**IMPDH, Inosine-5'-monophosphate dehydrogenase in Cricetulus griseus**

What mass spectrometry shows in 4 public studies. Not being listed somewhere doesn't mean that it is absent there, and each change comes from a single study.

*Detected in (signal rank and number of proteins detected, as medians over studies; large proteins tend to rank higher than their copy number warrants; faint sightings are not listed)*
• CHO-K1 cells: #1400 of 4400 (3 studies, 520 to 1500)
• CHO-K1GS cells: #2600 of 4700 (1 study)

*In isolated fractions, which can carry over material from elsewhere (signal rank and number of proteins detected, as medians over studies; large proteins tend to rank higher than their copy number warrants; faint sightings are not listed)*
• CHO cells, subcellular fractions pooled: #1200 of 4600 (1 study)